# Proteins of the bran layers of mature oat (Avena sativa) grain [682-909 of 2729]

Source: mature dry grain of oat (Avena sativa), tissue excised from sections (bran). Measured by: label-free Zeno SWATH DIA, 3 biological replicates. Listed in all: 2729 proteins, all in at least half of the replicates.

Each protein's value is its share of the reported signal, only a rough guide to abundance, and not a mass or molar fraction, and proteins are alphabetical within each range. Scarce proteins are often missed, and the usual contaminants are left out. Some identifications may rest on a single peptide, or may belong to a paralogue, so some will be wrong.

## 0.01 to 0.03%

| gene | protein name | matched species |
| --- | --- | --- |
| AAPC | Putative glucose-6-phosphate 1-epimerase | Cenchrus ciliaris |
| ACL1.2 | Acyl carrier protein 2, chloroplastic | Hordeum vulgare |
| ACLA-2 | ATP-citrate synthase alpha chain protein 2 | Oryza sativa |
| ACLA-3 | ATP-citrate synthase alpha chain protein 3 | Oryza sativa |
| ACX4 | Acyl-coenzyme A oxidase 4, peroxisomal | Arabidopsis thaliana |
| Acy1 | Aminoacylase-1 | Mus musculus |
| AERO1 | Endoplasmic reticulum oxidoreductin-1 | Arabidopsis thaliana |
| AGT1 | Serine--glyoxylate aminotransferase | Arabidopsis thaliana |
| AGT2 | Alanine--glyoxylate aminotransferase 2 homolog 1, mitochondrial | Arabidopsis thaliana |
| AKR2A | Ankyrin repeat domain-containing protein 2A | Arabidopsis thaliana |
| AKR4C10 | Aldo-keto reductase family 4 member C10 | Arabidopsis thaliana |
| APS1/APS4 | ATP sulfurylase 1, chloroplastic | Arabidopsis thaliana |
| ARGF | Ornithine carbamoyltransferase, chloroplastic | Pisum sativum |
| ASD1 | Alpha-L-arabinofuranosidase 1 | Arabidopsis thaliana |
| At2g37660 | Uncharacterized protein At2g37660, chloroplastic | Arabidopsis thaliana |
| At3g52300 | ATP synthase subunit d, mitochondrial | Arabidopsis thaliana |
| At4g22670 | FAM10 family protein At4g22670 | Arabidopsis thaliana |
| At4g34880 | Probable amidase At4g34880 | Arabidopsis thaliana |
| At5g13200 | GEM-like protein 5 | Arabidopsis thaliana |
| At5g14590 | Isocitrate dehydrogenase [NADP], chloroplastic/mitochondrial | Arabidopsis thaliana |
| ATX1 | Copper transport protein ATX1 | Arabidopsis thaliana |
| AVESA.00001b.r3.1Ag0000683 | uncharacterized |  |
| AVESA.00001b.r3.1Ag0001714 | uncharacterized |  |
| AVESA.00001b.r3.2Cg0002002 | uncharacterized |  |
| AVESA.00001b.r3.2Dg0001037 | uncharacterized |  |
| AVESA.00001b.r3.3Dg0001491 | uncharacterized |  |
| AVESA.00001b.r3.4Ag0000417 | uncharacterized |  |
| AVESA.00001b.r3.4Ag0001140 | uncharacterized |  |
| AVESA.00001b.r3.6Ag0000504 | uncharacterized |  |
| AVESA.00001b.r3.6Cg0000234 | uncharacterized |  |
| AVESA.00001b.r3.7Dg0000566 | uncharacterized |  |
| BGLU22 | Beta-glucosidase 22 | Oryza sativa |
| BOB1 | Protein BOBBER 1 | Arabidopsis thaliana |
| BTF3 | Basic transcription factor 3 | Arabidopsis thaliana |
| CAHC | Carbonic anhydrase, chloroplastic | Hordeum vulgare |
| CAT2 | Catalase isozyme 2 | Hordeum vulgare |
| CBF5 | H/ACA ribonucleoprotein complex subunit 4 | Arabidopsis thaliana |
| CBP1 | Serine carboxypeptidase 1 | Hordeum vulgare |
| CBR2 | NADH-cytochrome b5 reductase-like protein | Arabidopsis thaliana |
| CCL3 | Acetate--CoA ligase CCL3 | Humulus lupulus |
| CCT8 | T-complex protein 1 subunit theta | Arabidopsis thaliana |
| CEP1 | KDEL-tailed cysteine endopeptidase CEP1 | Arabidopsis thaliana |
| CEQORH | Chloroplast envelope quinone oxidoreductase homolog | Arabidopsis thaliana |
| CLPB3 | Chaperone protein ClpB3, mitochondrial | Oryza sativa |
| CML13 | Probable calcium-binding protein CML13 | Oryza sativa |
| CPRD49 | GDSL esterase/lipase CPRD49 | Arabidopsis thaliana |
| CSN6 | COP9 signalosome complex subunit 6 | Oryza sativa |
| CXE2 | Probable carboxylesterase 2 | Arabidopsis thaliana |
| CYC | Cytochrome c | Arabidopsis thaliana |
| CYC1-2 | Cytochrome c1 2, heme protein, mitochondrial | Arabidopsis thaliana |
| CYP19-4 | Peptidyl-prolyl cis-trans isomerase CYP19-4 | Arabidopsis thaliana |
| CYSZ | Citrate synthase, glyoxysomal | Cucurbita maxima |
| DIR20 | Dirigent protein 20 | Arabidopsis thaliana |
| DRP2A | Dynamin-2A | Arabidopsis thaliana |
| E134 | Endo-1,3;1,4-beta-D-glucanase | Zea mays |
| EIF6-2 | Eukaryotic translation initiation factor 6-2 | Arabidopsis thaliana |
| EMB3004 | Bifunctional 3-dehydroquinate dehydratase/shikimate dehydrogenase, chloroplastic | Arabidopsis thaliana |
| ENO1 | Enolase 1 | Zea mays |
| EXPA7 | Expansin-A7 | Oryza sativa |
| FAHD2 | Oxaloacetate tautomerase FAHD2, mitochondrial | Oryza sativa |
| FAP1 | Fatty-acid-binding protein 1 | Arabidopsis thaliana |
| FER1 | Ferritin-1, chloroplastic | Zea mays |
| FKBP15-1 | Peptidyl-prolyl cis-trans isomerase FKBP15-1 | Arabidopsis thaliana |
| FUM1 | Fumarate hydratase 1, mitochondrial | Arabidopsis thaliana |
| G6PDH | Glucose-6-phosphate 1-dehydrogenase, cytoplasmic isoform | Solanum tuberosum |
| GDPDL1 | Glycerophosphodiester phosphodiesterase GDPDL1 | Arabidopsis thaliana |
| GET3A | ATPase GET3A | Arabidopsis thaliana |
| GLO3 | Glycolate oxidase 3 | Oryza sativa |
| GLTP1 | Glycolipid transfer protein 1 | Arabidopsis thaliana |
| GLYR1 | Glyoxylate/succinic semialdehyde reductase 1 | Arabidopsis thaliana |
| GMPM1 | 18 kDa seed maturation protein | Glycine max |
| GPT2 | Glucose-6-phosphate/phosphate translocator 2, chloroplastic | Arabidopsis thaliana |
| GRXC8 | Glutaredoxin-C8 | Oryza sativa |
| GSH1-1 | Glutamate--cysteine ligase A, chloroplastic | Oryza sativa |
| Gspt1 | Eukaryotic peptide chain release factor GTP-binding subunit ERF3A | Mus musculus |
| GSTZ1 | Glutathione S-transferase Z1 | Arabidopsis thaliana |
| H2B2 | Histone H2B.2 | Triticum aestivum |
| HDT2 | Histone deacetylase HDT2 | Zea mays |
| HEMB | Delta-aminolevulinic acid dehydratase, chloroplastic | Oryza sativa |
| HIRL1 | Hypersensitive-induced response protein-like protein 1 | Oryza sativa |
| HISN4 | Imidazole glycerol phosphate synthase hisHF, chloroplastic | Arabidopsis thaliana |
| HIT4 | Protein HEAT INTOLERANT 4 | Arabidopsis thaliana |
| HMGIY2 | HMG-Y-related protein A | Zea mays |
| HOP | Hsp70-Hsp90 organizing protein | Triticum aestivum |
| HPPR | Hydroxyphenylpyruvate reductase | Plectranthus scutellarioides |
| HSP18.1 | 18.1 kDa class I heat shock protein | Arabidopsis thaliana |
| IF4G2 | Eukaryotic translation initiation factor isoform 4G-2 | Triticum aestivum |
| IIL1 | 3-isopropylmalate dehydratase large subunit, chloroplastic | Arabidopsis thaliana |
| ILA | Protein ILITYHIA | Arabidopsis thaliana |
| ISS1 | Aromatic aminotransferase ISS1 | Arabidopsis thaliana |
| KPYA | Pyruvate kinase isozyme A, chloroplastic | Ricinus communis |
| LKR/SDH | Alpha-aminoadipic semialdehyde synthase | Arabidopsis thaliana |
| LRX6 | Leucine-rich repeat extensin-like protein 6 | Arabidopsis thaliana |
| ltnD | L-threonate dehydrogenase | Cupriavidus necator |
| MBD10 | Methyl-CpG-binding domain-containing protein 10 | Arabidopsis thaliana |
| mel1 | Alpha-galactosidase mel1 | Schizosaccharomyces pombe |
| MFPA | Glyoxysomal fatty acid beta-oxidation multifunctional protein MFP-a | Brassica napus |
| MFT2 | Protein MOTHER of FT and TFL1 homolog 2 | Oryza sativa |
| MGL | Methionine gamma-lyase | Arabidopsis thaliana |
| MIMI_L728 | Uncharacterized protein L728 | Acanthamoeba polyphaga mimivirus |
| MPP | Mitochondrial-processing peptidase subunit alpha | Solanum tuberosum |
| MRF1 | MA3 DOMAIN-CONTAINING TRANSLATION REGULATORY FACTOR 1 | Arabidopsis thaliana |
| Msed_1424 | Succinate-semialdehyde dehydrogenase (acetylating) | Metallosphaera sedula |
| MYB93 | Transcription factor MYB93 | Arabidopsis thaliana |
| NTF2 | Nuclear transport factor 2 | Arabidopsis thaliana |
| OBAP2B | Oil body-associated protein 2B | Zea mays |
| oma1 | Mitochondrial metalloendopeptidase OMA1 | Schizosaccharomyces pombe |
| OPR12 | Putative 12-oxophytodienoate reductase 12 | Oryza sativa |
| Os01g0253300 | Importin subunit alpha-1a | Oryza sativa |
| Os01g0281400 | Coatomer subunit beta-2 | Oryza sativa |
| Os01g0926600 | Probable glucuronosyltransferase Os01g0926600 | Oryza sativa |
| Os03g0134300 | ATP phosphoribosyltransferase, chloroplastic | Oryza sativa |
| Os05g0155601 | Importin subunit alpha-1b | Oryza sativa |
| Os06g0320000 | Thioredoxin-like protein Clot | Oryza sativa |
| Os09g0505700 | Ribulose-phosphate 3-epimerase, cytoplasmic isoform | Oryza sativa |
| Os11g0599500 | DEAD-box ATP-dependent RNA helicase 52C | Oryza sativa |
| OsI_027940 | Uncharacterized protein OsI_027940 | Oryza sativa |
| OsI_11009 | Arginine biosynthesis bifunctional protein ArgJ, chloroplastic | Oryza sativa |
| OSK4 | Serine/threonine protein kinase OSK4 | Oryza sativa |
| OST1A | Dolichyl-diphosphooligosaccharide--protein glycosyltransferase subunit 1A | Oryza sativa |
| OST1B | Dolichyl-diphosphooligosaccharide--protein glycosyltransferase subunit 1B | Oryza sativa |
| P5CS1 | Delta-1-pyrroline-5-carboxylate synthase 1 | Oryza sativa |
| PDC2 | Pyruvate decarboxylase 2 | Oryza sativa |
| PDIL2-3 | Protein disulfide isomerase-like 2-3 | Oryza sativa |
| PFP-BETA1 | Pyrophosphate--fructose 6-phosphate 1-phosphotransferase subunit beta 1 | Arabidopsis thaliana |
| PHSH | Alpha-glucan phosphorylase, H isozyme | Triticum aestivum |
| PIP | Proline iminopeptidase | Arabidopsis thaliana |
| PP2C50 | Protein phosphatase 2C 50 | Oryza sativa |
| Prep | Prolyl endopeptidase | Mus musculus |
| PURA1 | Transcription factor Pur-alpha 1 | Arabidopsis thaliana |
| purB | Adenylosuccinate lyase | Haemophilus influenzae |
| PVA12 | Vesicle-associated protein 1-2 | Arabidopsis thaliana |
| RANBP1C | Ran-binding protein 1 homolog c | Arabidopsis thaliana |
| RAP | Aspartic proteinase | Oryza sativa |
| RBG2 | Glycine-rich RNA-binding protein 2, mitochondrial | Arabidopsis thaliana |
| RBP-L | RNA-binding protein L | Oryza sativa |
| RCE1 | NEDD8-conjugating enzyme Ubc12 | Arabidopsis thaliana |
| RCOM_1506700 | Probable aspartyl aminopeptidase | Ricinus communis |
| RHD3 | Protein ROOT HAIR DEFECTIVE 3 | Oryza sativa |
| RPL37B | Large ribosomal subunit protein eL37y | Arabidopsis thaliana |
| RPN2A | 26S proteasome non-ATPase regulatory subunit 1 homolog A | Arabidopsis thaliana |
| RPS21 | Small ribosomal subunit protein eS21 | Oryza sativa |
| RTNLB1 | Reticulon-like protein B1 | Arabidopsis thaliana |
| SCPL51 | Serine carboxypeptidase-like 51 | Arabidopsis thaliana |
| SDH2-1 | Succinate dehydrogenase [ubiquinone] iron-sulfur subunit 1, mitochondrial | Oryza sativa |
| SEC23 | Protein transport protein SEC23 |  |
| sec61a | Protein transport protein Sec61 subunit alpha | Dictyostelium discoideum |
| SGPP | Haloacid dehalogenase-like hydrolase domain-containing protein Sgpp | Arabidopsis thaliana |
| SIR | Sulfite reductase [ferredoxin], chloroplastic | Zea mays |
| SMC3 | Structural maintenance of chromosomes protein 3 | Arabidopsis thaliana |
| SNAA | Alpha-soluble NSF attachment protein | Solanum tuberosum |
| SNM1 | DNA cross-link repair protein SNM1 | Arabidopsis thaliana |
| SPP1 | Probable sucrose-phosphatase 1 | Oryza sativa |
| SPP2 | Sucrose-phosphatase 2 | Oryza sativa |
| SPS4 | Probable sucrose-phosphate synthase 4 | Oryza sativa |
| SRP19 | Signal recognition particle 19 kDa protein | Oryza sativa |
| SRP54-2 | Signal recognition particle subunit SRP54 2 | Hordeum vulgare |
| SRP68 | Signal recognition particle subunit SRP68 | Canis lupus |
| SRP72 | Signal recognition particle subunit SRP72 | Canis lupus |
| SSL10 | Protein STRICTOSIDINE SYNTHASE-LIKE 10 | Arabidopsis thaliana |
| SSL4 | Protein STRICTOSIDINE SYNTHASE-LIKE 4 | Arabidopsis thaliana |
| SSU1 | 3-isopropylmalate dehydratase small subunit 1 | Arabidopsis thaliana |
| STP-1 | Alpha-1,4 glucan phosphorylase L-2 isozyme, chloroplastic/amyloplastic | Solanum tuberosum |
| STR1 | Thiosulfate/3-mercaptopyruvate sulfurtransferase 1, mitochondrial | Arabidopsis thaliana |
| TCPE1 | T-complex protein 1 subunit epsilon | Avena sativa |
| TIC40 | Protein TIC 40, chloroplastic | Pisum sativum |
| TPS7 | Probable alpha,alpha-trehalose-phosphate synthase [UDP-forming] 7 | Arabidopsis thaliana |
| UAM2 | Probable inactive UDP-arabinopyranose mutase 2 | Oryza sativa |
| UBC10 | Ubiquitin-conjugating enzyme E2 10 | Arabidopsis thaliana |
| UBC27 | Ubiquitin-conjugating enzyme E2 27 | Arabidopsis thaliana |
| UMPS1 | Uridine 5'-monophosphate synthase | Oryza sativa |
| UVR8 | Ultraviolet-B receptor UVR8 | Arabidopsis thaliana |
| UXS6 | UDP-glucuronic acid decarboxylase 6 | Arabidopsis thaliana |
| VDAC1 | Mitochondrial outer membrane porin | Triticum aestivum |
| VPS29 | Vacuolar protein sorting-associated protein 29 | Arabidopsis thaliana |
| VTE4 | Probable tocopherol O-methyltransferase, chloroplastic | Oryza sativa |
| ZBP14 | 14 kDa zinc-binding protein | Zea mays |
| ZSD1 | Zerumbone synthase | Zingiber zerumbet |

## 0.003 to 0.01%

| symbol | protein name | matched species |
| --- | --- | --- |
| ADT2 | Arogenate dehydratase 2 | Petunia hybrida |
| At1g09580 | Transmembrane emp24 domain-containing protein p24delta3 | Arabidopsis thaliana |
| At1g31730 | AP-4 complex subunit epsilon | Arabidopsis thaliana |
| At3g16190 | Probable inactive nicotinamidase At3g16190 | Arabidopsis thaliana |
| At4g13360 | 3-hydroxyisobutyryl-CoA hydrolase-like protein 3, mitochondrial | Arabidopsis thaliana |
| At4g28440 | Uncharacterized protein At4g28440 | Arabidopsis thaliana |
| At5g45910 | GDSL esterase/lipase At5g45910 | Arabidopsis thaliana |
| AVESA.00001b.r3.1Ag0003411 | uncharacterized |  |
| AVESA.00001b.r3.1Cg0000481 | uncharacterized |  |
| AVESA.00001b.r3.2Ag0000636 | uncharacterized |  |
| AVESA.00001b.r3.3Ag0001524 | uncharacterized |  |
| BIP103 | Proton pump-interactor BIP103 | Oryza sativa |
| CADH | Probable cinnamyl alcohol dehydrogenase | Lolium perenne |
| CAPP2 | Phosphoenolpyruvate carboxylase 2 | Sorghum bicolor |
| CCT7 | T-complex protein 1 subunit eta | Arabidopsis thaliana |
| CPA | N-carbamoylputrescine amidase | Oryza sativa |
| CPK12 | Calcium-dependent protein kinase 12 | Oryza sativa |
| CYP74A2 | Allene oxide synthase 2 | Oryza sativa |
| DBB1 | DNA damage-binding protein 1 | Oryza sativa |
| DBR | 2-alkenal reductase (NADP(+)-dependent) | Nicotiana tabacum |
| EXPB7 | Expansin-B7 | Oryza sativa |
| FKBP53 | Peptidyl-prolyl cis-trans isomerase FKBP53 | Arabidopsis thaliana |
| H2A2 | Histone H2A.2.1 | Triticum aestivum |
| HGO | Homogentisate 1,2-dioxygenase | Oryza sativa |
| HSP70-17 | Heat shock 70 kDa protein 17 | Arabidopsis thaliana |
| HXK5 | Hexokinase-5 | Oryza sativa |
| ILL1 | IAA-amino acid hydrolase ILR1-like 1 | Oryza sativa |
| ITPK6 | Inositol-tetrakisphosphate 1-kinase 6 | Oryza sativa |
| KEA2 | K(+) efflux antiporter 2, chloroplastic | Arabidopsis thaliana |
| LHA1 | Plasma membrane ATPase 1 | Solanum lycopersicum |
| LTA2 | Dihydrolipoyllysine-residue acetyltransferase component 4 of pyruvate dehydrogenase complex, chloroplastic | Arabidopsis thaliana |
| LYSA | Probable diaminopimelate decarboxylase, chloroplastic | Oryza sativa |
| MIRO1 | Mitochondrial Rho GTPase 1 | Arabidopsis thaliana |
| MP3 | Probable steroid-binding protein 3 | Arabidopsis thaliana |
| nep1 | Aspartic proteinase nepenthesin-1 | Nepenthes gracilis |
| NIFS1 | Cysteine desulfurase, mitochondrial | Arabidopsis thaliana |
| NUDT26 | Nudix hydrolase 26, chloroplastic | Arabidopsis thaliana |
| Os05g0310800 | Coatomer subunit delta-1 | Oryza sativa |
| PAP17/PAP4 | Purple acid phosphatase 17 | Arabidopsis thaliana |
| PCM | Protein-L-isoaspartate O-methyltransferase | Triticum aestivum |
| PHB1 | Prohibitin-1, mitochondrial | Arabidopsis thaliana |
| RPN8B | 26S proteasome non-ATPase regulatory subunit 7 homolog B | Arabidopsis thaliana |
| RUBB | RuBisCO large subunit-binding protein subunit beta, chloroplastic | Pisum sativum |
| SEC31B | Protein transport protein SEC31 homolog B | Arabidopsis thaliana |
| SUMO1 | Small ubiquitin-related modifier 1 | Oryza sativa |
| TOC75 | Protein TOC75, chloroplastic | Oryza sativa |
| UCH3 | Ubiquitin carboxyl-terminal hydrolase 3 | Arabidopsis thaliana |
| UEV1C | Ubiquitin-conjugating enzyme E2 variant 1C | Arabidopsis thaliana |
| UGT72B1 | UDP-glycosyltransferase 72B1 | Arabidopsis thaliana |
| XIPI | Xylanase inhibitor protein 1 | Triticum aestivum |